Title: PLASMODESMATA CALLOSE-BINDING PROTEIN 1 (PDCB1) in Arabidopsis thaliana

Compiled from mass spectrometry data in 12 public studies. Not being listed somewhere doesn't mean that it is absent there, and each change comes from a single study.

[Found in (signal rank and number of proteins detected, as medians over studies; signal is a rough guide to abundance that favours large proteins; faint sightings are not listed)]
  leaf — rank 1600 of 3800 (2 studies, 1100 to 2200)
  seedling — rank 2000 of 5500 (4 studies, 1700 to 4000)

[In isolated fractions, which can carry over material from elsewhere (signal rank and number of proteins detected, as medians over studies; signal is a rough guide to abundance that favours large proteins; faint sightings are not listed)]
  seedling, culture medium — rank 48 of 950 (2 studies, 31 to 66)
  root, plasma membrane — rank 1200 of 4800 (1 study)

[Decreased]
  pNHP1 line vs wild type [leaves of 28-day-old Arabidopsis thaliana plants]: 4.5-fold (n=3)
  pNHP2 line vs wild type [leaves of 28-day-old Arabidopsis thaliana plants]: 4.5-fold (n=3)
  var1-1 mutant vs wild type, under cold stress at 12 °C [whole Arabidopsis thaliana plants]: 3.4-fold (n=3)
  nitrogen starvation vs control with nitrogen, in atg5 knockout [Arabidopsis thaliana plants]: 1.8-fold (n=4)
  nitrogen starvation vs control with nitrogen, in atg7 knockout [Arabidopsis thaliana plants]: 2.8-fold (n=4)